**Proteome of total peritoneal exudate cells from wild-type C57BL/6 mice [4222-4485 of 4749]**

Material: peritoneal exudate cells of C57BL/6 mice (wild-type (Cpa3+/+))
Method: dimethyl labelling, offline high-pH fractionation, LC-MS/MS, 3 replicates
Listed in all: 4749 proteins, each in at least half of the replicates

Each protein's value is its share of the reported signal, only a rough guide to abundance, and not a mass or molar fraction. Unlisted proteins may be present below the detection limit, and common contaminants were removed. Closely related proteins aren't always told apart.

4222. WD repeat-containing protein 41 (Wdr41) [Q3UDP0] | 2.7 ppm, detected in 2 of 3
4223. Translation initiation factor IF-2, mitochondrial (Mtif2) [Q91YJ5] | 2.7 ppm
4224. UDP-glucose 4-epimerase (Gale) [Q8R059] | 2.7 ppm
4225. Calcium/calmodulin-dependent protein kinase type II subunit gamma (Camk2g) [Q923T9] | 2.7 ppm
4226. Myeloperoxidase (Mpo) [P11247] | 2.7 ppm, detected in 2 of 3
4227. ATP-dependent DNA/RNA helicase DHX36 (Dhx36) [Q8VHK9] | 2.7 ppm
4228. Homogentisate 1,2-dioxygenase (Hgd) [O09173] | 2.7 ppm, detected in 2 of 3
4229. Leucine-rich repeat-containing protein 40 (Lrrc40) [Q9CRC8] | 2.7 ppm
4230. DNA mismatch repair protein Msh6 (Msh6) [P54276] | 2.7 ppm
4231. Bifunctional UDP-N-acetylglucosamine 2-epimerase/N-acetylmannosamine kinase (Gne) [Q91WG8] | 2.7 ppm
4232. Hormone-sensitive lipase (Lipe) [P54310] | 2.7 ppm, detected in 2 of 3
4233. DNA-directed RNA polymerases I and III subunit RPAC1 (Polr1c) [P52432] | 2.7 ppm, detected in 2 of 3
4234. Nuclear factor of activated T-cells, cytoplasmic 3 (Nfatc3) [P97305] | 2.7 ppm, detected in 2 of 3
4235. Protein deacetylase HDAC6 (Hdac6) [Q9Z2V5] | 2.7 ppm, detected in 2 of 3
4236. Proteasome assembly chaperone 3 (Psmg3) [Q9CZH3] | 2.7 ppm
4237. Prothymosin alpha (Ptma) [P26350] | 2.7 ppm, detected in 2 of 3
4238. Peroxisomal membrane protein PEX16 (Pex16) [Q91XC9] | 2.7 ppm
4239. Glutamyl-tRNA(Gln) amidotransferase subunit A, mitochondrial (Qrsl1) [Q9CZN8] | 2.6 ppm
4240. NFX1-type zinc finger-containing protein 1 (Znfx1) [Q8R151] | 2.6 ppm, detected in 2 of 3
4241. Negative elongation factor E (Nelfe) [P19426] | 2.6 ppm, detected in 2 of 3
4242. Ubiquitin-conjugating enzyme E2 Q1 (Ube2q1/Ube2q2) [Q7TSS2] | 2.6 ppm, detected in 2 of 3
4243. Caspase-9 (Casp9) [Q8C3Q9] | 2.6 ppm, detected in 2 of 3
4244. Atrophin-1 (Atn1) [O35126] | 2.6 ppm
4245. Deoxycytidine kinase (Dck) [P43346] | 2.6 ppm, detected in 2 of 3
4246. 2'-5'-oligoadenylate synthase 3 (Oas3) [Q8VI93] | 2.6 ppm, detected in 2 of 3
4247. Probable JmjC domain-containing histone demethylation protein 2C (Jmjd1c) [Q69ZK6] | 2.6 ppm, detected in 2 of 3
4248. C-type lectin domain family 2 member D (Clec2d) [Q91V08] | 2.6 ppm
4249. Transmembrane 9 superfamily member 1 (Tm9sf1) [Q9DBU0] | 2.6 ppm, detected in 2 of 3
4250. Myozenin-1 (Myoz1) [Q9JK37] | 2.6 ppm, detected in 2 of 3
4251. Serine/threonine-protein phosphatase 4 regulatory subunit 3B (Ppp4r3b) [Q922R5] | 2.6 ppm, detected in 2 of 3
4252. Ig gamma-1 chain C region secreted form (Ighg1) [P01868] | 2.6 ppm
4253. ATP-binding cassette sub-family C member 5 (Abcc5) [Q9R1X5] | 2.6 ppm, detected in 2 of 3
4254. Protein N-terminal glutamine amidohydrolase (Ntaq1) [Q80WB5] | 2.6 ppm, detected in 2 of 3
4255. Glutaryl-CoA dehydrogenase, mitochondrial (Gcdh) [Q60759] | 2.6 ppm
4256. General transcription factor IIIC, polypeptide 3 (Gtf3c3) [Q3TMP1] | 2.6 ppm, detected in 2 of 3
4257. DNA repair endonuclease XPF (Ercc4) [Q9QZD4] | 2.6 ppm, detected in 2 of 3
4258. EKC/KEOPS complex subunit GON7 (Gon7) [P0C8B4] | 2.6 ppm
4259. D-aminoacyl-tRNA deacylase 2 (Dtd2) [Q8BHA3] | 2.6 ppm, detected in 2 of 3
4260. Semaphorin-4D (Sema4d) [O09126] | 2.5 ppm
4261. SWI/SNF-related matrix-associated actin-dependent regulator of chromatin subfamily A-like protein 1 (Smarcal1) [Q8BJL0] | 2.5 ppm, detected in 2 of 3
4262. Reticulophagy regulator 2 (Retreg2) [Q6NS82] | 2.5 ppm, detected in 2 of 3
4263. Protein MON2 homolog (Mon2) [Q80TL7] | 2.5 ppm
4264. Ankyrin repeat domain-containing protein 17 (Ankrd17) [Q99NH0] | 2.5 ppm
4265. Peroxisomal membrane protein 11B (Pex11b) [Q9Z210] | 2.5 ppm, detected in 2 of 3
4266. Surfeit locus protein 2 (Surf2) [P09926] | 2.5 ppm
4267. PWWP domain-containing DNA repair factor 3A (Pwwp3a) [Q6DID5] | 2.5 ppm, detected in 2 of 3
4268. Metastasis-associated protein MTA3 (Mta3) [Q924K8] | 2.5 ppm, detected in 2 of 3
4269. Trimethylguanosine synthase (Tgs1) [Q923W1] | 2.5 ppm, detected in 2 of 3
4270. Amyloid beta precursor like protein 2 (Aplp2) [Q06335] | 2.5 ppm
4271. Zinc finger protein 318 (Znf318) [Q99PP2] | 2.5 ppm, detected in 2 of 3
4272. EH domain-containing protein 3 (Ehd3) [Q9QXY6] | 2.5 ppm
4273. OTU domain-containing protein 7B (Otud7b/Otud7a) [B2RUR8] | 2.5 ppm, detected in 2 of 3
4274. U3 small nucleolar ribonucleoprotein protein IMP4 (Imp4) [Q8VHZ7] | 2.5 ppm, detected in 2 of 3
4275. Cytochrome c oxidase assembly protein COX20, mitochondrial (Cox20) [Q9D7J4] | 2.5 ppm
4276. Transcription initiation factor TFIID subunit 11 (Taf11) [Q99JX1] | 2.5 ppm, detected in 2 of 3
4277. Leucine-rich repeat serine/threonine-protein kinase 2 (Lrrk2) [Q5S006] | 2.5 ppm, detected in 2 of 3
4278. Dual specificity tyrosine-phosphorylation-regulated kinase 1B (Dyrk1b/Dyrk1a) [Q9Z188] | 2.5 ppm
4279. Syndetin (Vps50) [Q8CI71] | 2.5 ppm
4280. ATP-binding cassette sub-family B member 10, mitochondrial (Abcb10) [Q9JI39] | 2.5 ppm, detected in 2 of 3
4281. Phosphatidylinositol 3,4,5-trisphosphate 5-phosphatase 2 (Inppl1) [Q6P549] | 2.5 ppm
4282. Lysine-specific demethylase 2A (Kdm2a) [P59997] | 2.5 ppm, detected in 2 of 3
4283. Aladin (Aaas) [P58742] | 2.4 ppm, detected in 2 of 3
4284. Dedicator of cytokinesis protein 7 (Dock7) [Q8R1A4] | 2.4 ppm, detected in 2 of 3
4285. Nuclear receptor coactivator 1 (Ncoa1) [P70365] | 2.4 ppm
4286. MAP/microtubule affinity-regulating kinase 3 (Mark3) [Q03141] | 2.4 ppm, detected in 2 of 3
4287. Male-specific lethal 1 homolog (Msl1) [Q6PDM1] | 2.4 ppm
4288. Glycogen [starch] synthase, muscle (Gys1) [Q9Z1E4] | 2.4 ppm
4289. Cytoplasmic protein NCK2 (Nck2) [O55033] | 2.4 ppm
4290. Trans-Golgi network integral membrane protein 1 (Tgoln1/Tgoln2) [Q62313] | 2.4 ppm
4291. Ferredoxin-2, mitochondrial (Fdx2) [Q9CPW2] | 2.4 ppm, detected in 2 of 3
4292. U6 snRNA-associated Sm-like protein LSm1 (Lsm1) [Q8VC85] | 2.4 ppm
4293. RNA-binding protein 34 (Rbm34) [Q8C5L7] | 2.4 ppm
4294. Mediator of RNA polymerase II transcription subunit 17 (Med17) [Q8VCD5] | 2.4 ppm, detected in 2 of 3
4295. Large ribosomal subunit protein uL16m (Mrpl16) [Q99N93] | 2.4 ppm, detected in 2 of 3
4296. CWF19-like protein 2 (Cwf19l2) [Q8BG79] | 2.4 ppm, detected in 2 of 3
4297. Ran-binding protein 10 (Ranbp10) [Q6VN19] | 2.4 ppm
4298. Solute carrier family 25 member 45 (Slc25a45) [Q8CFJ7] | 2.4 ppm, detected in 2 of 3
4299. Splicing factor, arginine/serine-rich 19 (Scaf1) [Q5U4C3] | 2.4 ppm, detected in 2 of 3
4300. Small ribosomal subunit protein mS39 (Ptcd3) [Q14C51] | 2.4 ppm
4301. 1-phosphatidylinositol 4,5-bisphosphate phosphodiesterase gamma-1 (Plcg1) [Q62077] | 2.4 ppm, detected in 2 of 3
4302. CMP-sialic acid transporter (Slc35a1) [Q61420] | 2.4 ppm
4303. DNA-directed RNA polymerase II subunit RPB9 (Polr2i) [P60898] | 2.4 ppm, detected in 2 of 3
4304. Activator of basal transcription 1 (Abt1) [Q9QYL7] | 2.4 ppm, detected in 2 of 3
4305. Ras-related protein Rab-24 (Rab24) [P35290] | 2.3 ppm
4306. Alpha/beta hydrolase domain-containing protein 17B (Abhd17b) [Q7M759] | 2.3 ppm
4307. Splicing factor C9orf78 homolog (Q3TQI7) | 2.3 ppm
4308. Ataxin-7-like protein 3B (Atxn7l3b) [Q3UD01] | 2.3 ppm, detected in 2 of 3
4309. Tyrosine-protein phosphatase non-receptor type 22 (Ptpn22) [P29352] | 2.3 ppm, detected in 2 of 3
4310. 40S small subunit processome assembly factor 1 (Fsaf1) [Q8CIL4] | 2.3 ppm, detected in 2 of 3
4311. Cytospin-A (Specc1l) [Q2KN98] | 2.3 ppm, detected in 2 of 3
4312. TATA element modulatory factor (Tmf1) [B9EKI3] | 2.3 ppm
4313. T-complex protein 11-like protein 2 (Tcp11l2) [Q8K1H7] | 2.3 ppm, detected in 2 of 3
4314. Histone acetyltransferase KAT8 (Kat8) [Q9D1P2] | 2.3 ppm
4315. E3 SUMO-protein ligase PIAS1 (Pias1/Pias2) [O88907] | 2.3 ppm, detected in 2 of 3
4316. PHD finger protein 11 (Phf11) [A6H5X4] | 2.3 ppm, detected in 2 of 3
4317. Interferon regulatory factor 9 (Irf9) [Q61179] | 2.3 ppm, detected in 2 of 3
4318. Msx2-interacting protein (Spen) [Q62504] | 2.3 ppm, detected in 2 of 3
4319. Phosphofurin acidic cluster sorting protein 2 (Pacs2) [Q3V3Q7] | 2.3 ppm, detected in 2 of 3
4320. Transcription factor 20 (Tcf20) [Q9EPQ8] | 2.3 ppm, detected in 2 of 3
4321. Calcium/calmodulin-dependent protein kinase kinase 2 (Camkk2) [Q8C078] | 2.3 ppm, detected in 2 of 3
4322. ADP-ribosylation factor-like protein 6-interacting protein 6 (Arl6ip6) [Q8BH07] | 2.3 ppm, detected in 2 of 3
4323. B-TFIID TATA-box binding protein associated factor 1 (Btaf1) [E9QAE3] | 2.3 ppm
4324. Mediator of RNA polymerase II transcription subunit 1 (Med1) [Q925J9] | 2.3 ppm
4325. Small ribosomal subunit protein bS21m (Mrps21) [P58059] | 2.3 ppm, detected in 2 of 3
4326. Triokinase/FMN cyclase (Tkfc) [Q8VC30] | 2.2 ppm
4327. Pre-mRNA-processing factor 39 (Prpf39) [Q8K2Z2] | 2.2 ppm
4328. Coiled-coil domain-containing protein R3HCC1L (R3hcc1l) [Q8BJM3] | 2.2 ppm, detected in 2 of 3
4329. Glycosaminoglycan xylosylkinase (Fam20b) [Q8VCS3] | 2.2 ppm, detected in 2 of 3
4330. Cyclic AMP-dependent transcription factor ATF-7 (Atf7) [Q8R0S1] | 2.2 ppm, detected in 2 of 3
4331. Protein YIPF3 (Yipf3) [Q3UDR8] | 2.2 ppm, detected in 2 of 3
4332. 2-methoxy-6-polyprenyl-1,4-benzoquinol methylase, mitochondrial (Coq5) [Q9CXI0] | 2.2 ppm, detected in 2 of 3
4333. FAD synthase (Flad1) [Q8R123] | 2.2 ppm, detected in 2 of 3
4334. Phospholysine phosphohistidine inorganic pyrophosphate phosphatase (Lhpp) [Q9D7I5] | 2.2 ppm, detected in 2 of 3
4335. Serine/threonine-protein phosphatase 2A 65 kDa regulatory subunit A beta isoform (Ppp2r1b) [Q7TNP2] | 2.2 ppm
4336. Integrin alpha-V (Itgav) [P43406] | 2.2 ppm
4337. Nonsense-mediated mRNA decay factor SMG7 (Smg7) [Q5RJH6] | 2.2 ppm, detected in 2 of 3
4338. PHD and RING finger domain-containing protein 1 (Phrf1) [A6H619] | 2.2 ppm, detected in 2 of 3
4339. CCR4-NOT transcription complex subunit 6-like (Cnot6l) [Q8VEG6] | 2.2 ppm, detected in 2 of 3
4340. Phosphatidylinositol 4-phosphate 5-kinase type-1 gamma (Pip5k1c) [O70161] | 2.2 ppm
4341. RNA polymerase II-associated protein 1 (Rpap1) [Q80TE0] | 2.2 ppm, detected in 2 of 3
4342. Ras-related protein Rap-2c (Rap2c/Rap2a) [Q8BU31] | 2.2 ppm
4343. Exportin-6 (Xpo6) [Q924Z6] | 2.2 ppm, detected in 2 of 3
4344. CCAAT/enhancer-binding protein zeta (Cebpz) [P53569] | 2.2 ppm
4345. Zinc finger protein 62 (Zfp62) [Q8C827] | 2.2 ppm, detected in 2 of 3
4346. T-cell surface glycoprotein CD3 epsilon chain (Cd3e) [P22646] | 2.2 ppm
4347. Deoxyhypusine hydroxylase (Dohh) [Q99LN9] | 2.2 ppm
4348. Ubiquitin conjugation factor E4 A (Ube4a) [E9Q735] | 2.2 ppm, detected in 2 of 3
4349. Deoxyribonuclease TATDN1 (Tatdn1) [Q6P8M1] | 2.2 ppm, detected in 2 of 3
4350. tRNA (guanine(27)-N(2))-dimethyltransferase (Trmt1l) [A2RSY6] | 2.1 ppm
4351. DNA-directed RNA polymerase I subunit RPA1 (Polr1a) [O35134] | 2.1 ppm, detected in 2 of 3
4352. Calcium-regulated heat stable protein 1 (Carhsp1) [Q9CR86] | 2.1 ppm, detected in 2 of 3
4353. Ribosomal RNA small subunit methyltransferase NEP1 (Emg1) [O35130] | 2.1 ppm, detected in 2 of 3
4354. DNA repair protein XRCC1 (Xrcc1) [Q60596] | 2.1 ppm, detected in 2 of 3
4355. Protoporphyrinogen oxidase (Ppox) [P51175] | 2.1 ppm
4356. NADH dehydrogenase [ubiquinone] 1 alpha subcomplex subunit 11 (Ndufa11) [Q9D8B4] | 2.1 ppm, detected in 2 of 3
4357. Uridine-cytidine kinase 1 (Uck1) [P52623] | 2.1 ppm, detected in 2 of 3
4358. Retinol dehydrogenase 13 (Rdh13) [Q8CEE7] | 2.1 ppm, detected in 2 of 3
4359. Methylmalonyl-CoA epimerase, mitochondrial (Mcee) [Q9D1I5] | 2.1 ppm, detected in 2 of 3
4360. Armadillo repeat-containing protein 6 (Armc6) [Q8BNU0] | 2.1 ppm, detected in 2 of 3
4361. Fibrillin-1 (Fbn1) [Q61554] | 2.1 ppm, detected in 2 of 3
4362. Protein farnesyltransferase/geranylgeranyltransferase type-1 subunit alpha (Fnta) [Q61239] | 2.1 ppm, detected in 2 of 3
4363. E3 ubiquitin-protein ligase NEDD4-like (Nedd4l) [Q8CFI0] | 2.1 ppm
4364. GRB10-interacting GYF protein 1 (Gigyf1) [Q99MR1] | 2.1 ppm, detected in 2 of 3
4365. Platelet endothelial cell adhesion molecule (Pecam1) [Q08481] | 2.1 ppm
4366. Nucleoporin Nup43 (Nup43) [P59235] | 2.1 ppm, detected in 2 of 3
4367. Ectonucleoside triphosphate diphosphohydrolase 5 (Entpd5) [Q9WUZ9] | 2.1 ppm
4368. E3 ubiquitin-protein ligase RNF126 (Rnf126) [Q91YL2] | 2.1 ppm
4369. N-alpha-acetyltransferase 25, NatB auxiliary subunit (Naa25) [Q8BWZ3] | 2.1 ppm, detected in 2 of 3
4370. RUN and FYVE domain-containing protein 2 (Rufy2) [Q8R4C2] | 2 ppm, detected in 2 of 3
4371. Alpha-1,3-mannosyl-glycoprotein 2-beta-N-acetylglucosaminyltransferase (Mgat1) [P27808] | 2 ppm
4372. Mediator of RNA polymerase II transcription subunit 12 (Med12) [A2AGH6] | 2 ppm, detected in 2 of 3
4373. Targeting protein for Xklp2 (Tpx2) [A2APB8] | 2 ppm, detected in 2 of 3
4374. Conserved oligomeric Golgi complex subunit 4 (Cog4) [Q8R1U1] | 2 ppm, detected in 2 of 3
4375. High affinity immunoglobulin gamma Fc receptor I (Fcgr1) [P26151] | 2 ppm, detected in 2 of 3
4376. Phosphatidylinositol 4,5-bisphosphate 3-kinase catalytic subunit gamma isoform (Pik3cg) [Q9JHG7] | 2 ppm
4377. Inositol hexakisphosphate and diphosphoinositol-pentakisphosphate kinase 2 (Ppip5k2) [Q6ZQB6] | 2 ppm, detected in 2 of 3
4378. Tripartite motif-containing protein 26 (Trim26) [Q99PN3] | 2 ppm
4379. tRNA (guanine-N(7)-)-methyltransferase (Mettl1) [Q9Z120] | 2 ppm, detected in 2 of 3
4380. Death-associated protein kinase 3 (Dapk3) [O54784] | 2 ppm
4381. L-selectin (Sell) [P18337] | 2 ppm, detected in 2 of 3
4382. Deoxyribose-phosphate aldolase (Dera) [Q91YP3] | 2 ppm, detected in 2 of 3
4383. Putative E3 ubiquitin-protein ligase UBR7 (Ubr7) [Q8BU04] | 2 ppm
4384. Aquaporin-1 (Aqp1) [Q02013] | 2 ppm, detected in 2 of 3
4385. Microtubule nucleation factor SSNA1 (Ssna1) [Q9JJ94] | 2 ppm, detected in 2 of 3
4386. Pericentriolar material 1 protein (Pcm1) [Q9R0L6] | 2 ppm
4387. Nucleolar protein 6 (Nol6) [Q8R5K4] | 2 ppm, detected in 2 of 3
4388. Protein unc-119 homolog A (Unc119) [Q9Z2R6] | 2 ppm
4389. Dystonin (Dst) [Q91ZU6] | 2 ppm, detected in 2 of 3
4390. WD repeat-containing protein 7 (Wdr7) [Q920I9] | 2 ppm, detected in 2 of 3
4391. Leukocyte receptor cluster member 1 homolog (Leng1) [Q9DB98] | 1.9 ppm, detected in 2 of 3
4392. Integrin alpha-5 (Itga5) [P11688] | 1.9 ppm, detected in 2 of 3
4393. Anaphase-promoting complex subunit CDC26 (Cdc26) [Q99JP4] | 1.9 ppm
4394. Leucine-rich repeat protein SHOC-2 (Shoc2) [O88520] | 1.9 ppm, detected in 2 of 3
4395. Activating signal cointegrator 1 (Trip4) [Q9QXN3] | 1.9 ppm, detected in 2 of 3
4396. Notchless protein homolog 1 (Nle1) [Q8VEJ4] | 1.9 ppm, detected in 2 of 3
4397. INO80 complex subunit C (Ino80c) [Q8BHA0] | 1.9 ppm, detected in 2 of 3
4398. Bromodomain-containing protein 8 (Brd8) [Q8R3B7] | 1.9 ppm
4399. E3 ubiquitin-protein ligase ZNF598 (Znf598) [Q80YR4] | 1.9 ppm
4400. Dihydroxyacetone phosphate acyltransferase (Gnpat) [P98192] | 1.9 ppm, detected in 2 of 3
4401. Girdin (Ccdc88a) [Q5SNZ0] | 1.9 ppm
4402. Cell death regulator Aven (Aven) [Q9D9K3] | 1.9 ppm, detected in 2 of 3
4403. General transcription factor IIE subunit 1 (Gtf2e1) [Q9D0D5] | 1.9 ppm, detected in 2 of 3
4404. Pyruvate carboxylase, mitochondrial (Pc) [Q05920] | 1.9 ppm, detected in 2 of 3
4405. Gamma-enolase (Eno2) [P17183] | 1.9 ppm
4406. Mitogen-activated protein kinase kinase kinase 20 (Map3k20) [Q9ESL4] | 1.9 ppm, detected in 2 of 3
4407. Activating signal cointegrator 1 complex subunit 3 (Ascc3) [E9PZJ8] | 1.9 ppm
4408. CREB-regulated transcription coactivator 2 (Crtc2) [Q3U182] | 1.9 ppm, detected in 2 of 3
4409. ATP-dependent RNA helicase DDX54 (Ddx54) [Q8K4L0] | 1.9 ppm
4410. Transcription intermediary factor 1-alpha (Trim24) [Q64127] | 1.9 ppm, detected in 2 of 3
4411. Tubulin-specific chaperone E (Tbce) [Q8CIV8] | 1.9 ppm, detected in 2 of 3
4412. Histone acetyltransferase type B catalytic subunit (Hat1) [Q8BY71] | 1.9 ppm
4413. Homocysteine-responsive endoplasmic reticulum-resident ubiquitin-like domain member 1 protein (Herpud1) [Q9JJK5] | 1.9 ppm, detected in 2 of 3
4414. N-alpha-acetyltransferase 20 (Naa20) [P61600] | 1.9 ppm, detected in 2 of 3
4415. Dysbindin (Dtnbp1) [Q91WZ8] | 1.9 ppm, detected in 2 of 3
4416. DIS3-like exonuclease 1 (Dis3l) [Q8C0S1] | 1.9 ppm, detected in 2 of 3
4417. Integrator complex subunit 6 (Ints6) [Q6PCM2] | 1.9 ppm, detected in 2 of 3
4418. E3 ubiquitin-protein ligase RMND5A (Rmnd5a) [Q80YQ8] | 1.9 ppm, detected in 2 of 3
4419. Zinc finger protein 526 (Znf526) [Q8BI66] | 1.9 ppm
4420. BET1 homolog (Bet1) [O35623] | 1.9 ppm
4421. Protein DOP1B (Dop1b) [Q3UHQ6] | 1.9 ppm
4422. Ubiquitin-conjugating enzyme E2 G2 (Ube2g2) [P60605] | 1.9 ppm, detected in 2 of 3
4423. Histone-lysine N-methyltransferase EZH1 (Ezh1) [P70351] | 1.9 ppm, detected in 2 of 3
4424. Torsin-1A (Tor1a) [Q9ER39] | 1.9 ppm, detected in 2 of 3
4425. Ubiquitin-conjugating enzyme E2 J2 (Ube2j2) [Q6P073] | 1.9 ppm
4426. Toll-like receptor 2 (Tlr2) [Q9QUN7] | 1.8 ppm, detected in 2 of 3
4427. CCR4-NOT transcription complex subunit 7 (Cnot7) [Q60809] | 1.8 ppm, detected in 2 of 3
4428. Sodium/hydrogen exchanger 1 (Slc9a1) [Q61165] | 1.8 ppm, detected in 2 of 3
4429. P2X purinoceptor 1 (P2rx1) [P51576] | 1.8 ppm
4430. Non-receptor tyrosine-protein kinase TYK2 (Tyk2) [Q9R117] | 1.8 ppm
4431. N-alpha-acetyltransferase 35, NatC auxiliary subunit (Naa35) [Q6PHQ8] | 1.8 ppm, detected in 2 of 3
4432. Retinoic acid receptor responder protein 2 (Rarres2) [Q9DD06] | 1.8 ppm, detected in 2 of 3
4433. Rho guanine nucleotide exchange factor TIAM1 (Tiam1) [Q60610] | 1.8 ppm, detected in 2 of 3
4434. C-C motif chemokine 6 (Ccl6) [P27784] | 1.8 ppm, detected in 2 of 3
4435. A-kinase anchor protein 10, mitochondrial (Akap10) [O88845] | 1.8 ppm
4436. NFATC2-interacting protein (Nfatc2ip) [O09130] | 1.8 ppm, detected in 2 of 3
4437. Alpha-tocopherol transfer protein-like (Ttpal) [Q9D3D0] | 1.8 ppm, detected in 2 of 3
4438. Galectin-8 (Lgals8) [Q9JL15] | 1.8 ppm, detected in 2 of 3
4439. WASH complex subunit 3 (Washc3) [Q9CR27] | 1.8 ppm, detected in 2 of 3
4440. SPARC (Sparc) [P07214] | 1.8 ppm, detected in 2 of 3
4441. PDZ domain-containing protein 8 (Pdzd8) [B9EJ80] | 1.8 ppm
4442. Thymidylate kinase (Dtymk) [P97930] | 1.8 ppm, detected in 2 of 3
4443. Guanine nucleotide-binding protein G(I)/G(S)/G(O) subunit gamma-10 (Gng10) [Q9CXP8] | 1.8 ppm, detected in 2 of 3
4444. Replication factor C subunit 4 (Rfc4) [Q99J62] | 1.8 ppm
4445. Laminin subunit beta-2 (Lamb2) [Q61292] | 1.8 ppm, detected in 2 of 3
4446. DENN domain-containing protein 1B (Dennd1b) [Q3U1T9] | 1.8 ppm
4447. Methyl-CpG-binding domain protein 3 (Mbd3) [Q9Z2D8] | 1.8 ppm, detected in 2 of 3
4448. Tuberin (Tsc2) [Q61037] | 1.8 ppm
4449. Transforming growth factor beta-1 proprotein (Tgfb1) [P04202] | 1.8 ppm, detected in 2 of 3
4450. Nuclear transcription factor Y subunit gamma (Nfyc) [P70353] | 1.8 ppm, detected in 2 of 3
4451. tRNA (guanine-N(7)-)-methyltransferase non-catalytic subunit WDR4 (Wdr4) [Q9EP82] | 1.8 ppm, detected in 2 of 3
4452. RING finger and CHY zinc finger domain-containing protein 1 (Rchy1) [Q9CR50] | 1.8 ppm, detected in 2 of 3
4453. DnaJ homolog subfamily B member 2 (Dnajb2) [Q9QYI5] | 1.8 ppm, detected in 2 of 3
4454. Phenylalanine--tRNA ligase, mitochondrial (Fars2) [Q99M01] | 1.8 ppm, detected in 2 of 3
4455. E3 ubiquitin-protein ligase UBR1 (Ubr1) [O70481] | 1.8 ppm
4456. Max-like protein X (Mlx) [O08609] | 1.8 ppm, detected in 2 of 3
4457. Haloacid dehalogenase-like hydrolase domain-containing protein 2 (Hdhd2) [Q3UGR5] | 1.7 ppm, detected in 2 of 3
4458. Cell surface glycoprotein CD200 receptor 3 (Cd200r3) [Q5UKY4] | 1.7 ppm
4459. Beta-centractin (Actr1b) [Q8R5C5] | 1.7 ppm
4460. CDK5 regulatory subunit-associated protein 2 (Cdk5rap2) [Q8K389] | 1.7 ppm, detected in 2 of 3
4461. Glycine cleavage system H protein, mitochondrial (Gcsh) [Q91WK5] | 1.7 ppm
4462. Late secretory pathway protein AVL9 homolog (Avl9) [Q80U56] | 1.7 ppm, detected in 2 of 3
4463. Signal transducing adapter molecule 1 (Stam) [P70297] | 1.7 ppm, detected in 2 of 3
4464. Cytochrome P450 (Cyp2d22) [Q9JKY7] | 1.7 ppm
4465. Mitofusin-1 (Mfn1) [Q811U4] | 1.7 ppm
4466. Mediator of RNA polymerase II transcription subunit 20 (Med20) [Q9R0X0] | 1.7 ppm, detected in 2 of 3
4467. Endoplasmic reticulum mannosyl-oligosaccharide 1,2-alpha-mannosidase (Man1b1) [A2AJ15] | 1.7 ppm
4468. RNA-binding protein NOB1 (Nob1) [Q8BW10] | 1.7 ppm, detected in 2 of 3
4469. Exportin-T (Xpot) [Q9CRT8] | 1.7 ppm
4470. (E3-independent) E2 ubiquitin-conjugating enzyme UBE2O (Ube2o) [Q6ZPJ3] | 1.7 ppm, detected in 2 of 3
4471. THAP domain-containing protein 11 (Thap11) [Q9JJD0] | 1.7 ppm
4472. Bifunctional epoxide hydrolase 2 (Ephx2) [P34914] | 1.7 ppm, detected in 2 of 3
4473. Proline-rich protein 12 (Prr12) [E9PYL2] | 1.7 ppm, detected in 2 of 3
4474. Centrosomal protein of 85 kDa (Cep85) [Q8BMK0] | 1.7 ppm, detected in 2 of 3
4475. Serine hydrolase RBBP9 (Rbbp9) [O88851] | 1.7 ppm, detected in 2 of 3
4476. Myotubularin-related protein 5 (Sbf1) [Q6ZPE2] | 1.7 ppm
4477. Alsin (Als2) [Q920R0] | 1.7 ppm
4478. Acetoacetyl-CoA synthetase (Aacs) [Q9D2R0] | 1.7 ppm
4479. Centrobin (Cntrob) [Q8CB62] | 1.7 ppm, detected in 2 of 3
4480. Retinoblastoma-like protein 2 (Rbl2) [Q64700] | 1.7 ppm, detected in 2 of 3
4481. Translation initiation factor eIF2 assembly protein (Cdc123) [Q8CII2] | 1.7 ppm, detected in 2 of 3
4482. U4/U6.U5 small nuclear ribonucleoprotein 27 kDa protein (Snrnp27) [Q8K194] | 1.7 ppm, detected in 2 of 3
4483. TGF-beta-activated kinase 1 and MAP3K7-binding protein 2 (Tab2) [Q99K90] | 1.7 ppm, detected in 2 of 3
4484. Ral GTPase-activating protein subunit alpha-1 (Ralgapa1) [Q6GYP7] | 1.7 ppm, detected in 2 of 3
4485. Protein SAAL1 (Saal1) [Q9D2C2] | 1.7 ppm, detected in 2 of 3